## Maslinic acid treatment of human PANC-1 pancreatic cancer cells: whole-cell proteome

PANC-1, a human pancreatic ductal adenocarcinoma cell line, was exposed to 40 µM maslinic acid for 24 hours and compared with cells not given the compound. Maslinic acid is a pentacyclic triterpenoid found in olives and other plants. In these cells it is reported to slow proliferation, migration and invasion and to trigger apoptosis. Whole-cell lysates were digested and compared by isobaric (TMT) labelling.

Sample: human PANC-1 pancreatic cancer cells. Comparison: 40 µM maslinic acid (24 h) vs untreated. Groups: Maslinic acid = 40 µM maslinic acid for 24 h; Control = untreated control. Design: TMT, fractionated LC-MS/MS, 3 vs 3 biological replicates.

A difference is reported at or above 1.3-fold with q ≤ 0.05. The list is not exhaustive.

Of 3982 proteins tested, 1 was higher and none lower in “Maslinic acid” than in “Control”.

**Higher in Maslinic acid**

| symbol | name | fold | same direction in |
| --- | --- | --- | --- |
| FTL | Ferritin light chain | 2x | 3/3 |

Ferritin light chain rises about twofold. It is a subunit of the cell's iron-storage shell, and its synthesis is governed mainly by cellular iron through iron-responsive elements, though it also responds to oxidative stress.